Pdxp – Chronophin, Rattus norvegicus [Q8VD52]

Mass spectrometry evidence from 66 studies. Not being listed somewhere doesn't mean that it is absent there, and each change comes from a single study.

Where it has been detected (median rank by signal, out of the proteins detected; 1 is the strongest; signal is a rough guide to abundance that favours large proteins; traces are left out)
cerebellum molecular layer [no. 250 of 5100 (1 study)]
cerebellar white matter [no. 340 of 4900 (1 study)]
medial amygdala [no. 360 of 4500 (1 study)]
brain [no. 460 of 3100 (8 studies, middle half 440 to 520)]
hippocampus [no. 660 of 4400 (9 studies, middle half 600 to 750)]
cerebrospinal fluid [no. 330 of 990 (1 study)]
PC12 cells [no. 740 of 3600 (3 studies, 470 to 2100)]
frontal cortex [no. 950 of 5800 (2 studies, 440 to 1500)]
nucleus accumbens [no. 1100 of 5900 (2 studies, 880 to 1300)]
neocortex [no. 820 of 3300 (1 study)]
retina [no. 390 of 690 (1 study)]
primitive heart tube [no. 1300 of 7100 (1 study)]
spinal cord [no. 1100 of 5500 (4 studies, 630 to 1900)]
visual cortex [no. 710 of 1900 (1 study)]
cortical neurons [no. 1000 of 3300 (2 studies, 290 to 1700)]
lateral septum [no. 1100 of 3800 (1 study)]
cultured neuronal cells [no. 1500 of 6300 (1 study)]
right atrium [no. 1600 of 5700 (1 study)]
left atrium [no. 1600 of 5600 (1 study)]
trigeminal ganglion [no. 1500 of 4800 (1 study)]
blood [no. 850 of 1400 (1 study)]
heart primordium [no. 2000 of 7200 (1 study)]
Sertoli cells [no. 1600 of 4400 (1 study)]
spinal dorsal horn [no. 1000 of 1700 (1 study)]
spleen [no. 1300 of 2600 (1 study)]
oligodendrocyte precursor cells [no. 1500 of 3400 (1 study)]
testis [no. 1400 of 2900 (3 studies, 1200 to 2100)]
skeletal muscle [no. 1200 of 1700 (1 study)]
neurointermediate lobe of pituitary [no. 2400 of 7400 (2 studies, 2200 to 2600)]
heart [no. 2000 of 4500 (6 studies, 1100 to 3900)]
left ventricle [no. 2200 of 5400 (1 study)]
INS-1E cells [no. 3300 of 10000 (1 study)]
right ventricle [no. 2400 of 5300 (1 study)]
medial prefrontal cortex [no. 2400 of 4500 (1 study)]
heart left ventricle [no. 2200 of 3600 (2 studies, 2000 to 2300)]
spermatocytes [no. 2400 of 4300 (1 study)]
INS-1 cells [no. 2700 of 5000 (1 study)]
lung [no. 2700 of 5100 (3 studies, 1600 to 4600)]
liver [no. 2800 of 4600 (3 studies, 1300 to 4200)]
kidney [no. 3000 of 5100 (5 studies, 1800 to 3700)]
cardiomyocytes [no. 3400 of 5500 (1 study)]

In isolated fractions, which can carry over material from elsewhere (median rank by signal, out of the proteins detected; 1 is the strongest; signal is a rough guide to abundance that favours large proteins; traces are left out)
prefrontal cortex, cytosol [no. 210 of 1200 (2 studies)]
prefrontal cortex, synaptosol [no. 190 of 850 (1 study)]
prefrontal cortex, non-synaptic mitochondria [no. 220 of 960 (1 study)]
striatum, membranes [no. 530 of 2400 (1 study)]
INS-1E cells, cytoplasm [no. 1400 of 6800 (1 study)]
frontal cortex, synaptosomes [no. 1800 of 6700 (1 study)]

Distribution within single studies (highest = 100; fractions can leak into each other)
right atrium 100, left atrium 86, left ventricle 49, right ventricle 45
brain 100, heart 13, testis 10, spleen 8, down to liver 3
testis 100, lung 59, kidney 50, skeletal muscle 42
fractions of INS-1E cells: cytoplasm 100, whole 29, membranes 3

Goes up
angiotumoroids of primary rat breast tumor cells co-cultured with adipose-derived microvascular fragments in low-attachment culture vs spheroids of rat adipose-derived microvascular fragments grown in low-attachment culture | angiotumoroid (tumor cells plus microvascular fragments) vs microvascular fragment spheroid | 1.9x (n=4)
membrane-enriched fraction of rat L6 myoblast cell line differentiated into myotubes | 3 days of differentiation vs undifferentiated myoblasts | 1.9x (n=3)
membrane-enriched fraction of rat L6 myoblast cell line differentiated into myotubes | 7-day myotubes vs undifferentiated myoblasts | 4.3x (n=3)

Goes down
lungs of neonatal rats | bronchopulmonary dysplasia model with vehicle vs sham | quantified only in Sham (n=6)
neonatal rat ventricular myocytes in culture | Tbx18 transduction vs GFP transduction | 1.7x (n=5)

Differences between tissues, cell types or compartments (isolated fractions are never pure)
Rattus norvegicus | brain vs liver | quantified only in brain (n=3)
Rattus norvegicus INS-1E cells | cytoplasm vs total lysate | 2.7x higher (n=3)
Rattus norvegicus INS-1E cells | membrane fraction vs total lysate | 12x lower (n=3)
heart tissue of rats | left atrium vs left ventricle | 1.7x higher (n=3)
Rattus norvegicus | liver vs brain | 31x lower (n=8, technical repeats)
heart tissue of rats | right atrium vs right ventricle | 2.2x higher (n=3)
Rattus norvegicus | testis vs liver, both fresh frozen | 2.3x higher (n=4)
Rattus norvegicus | testis vs kidney | 2x higher (n=4)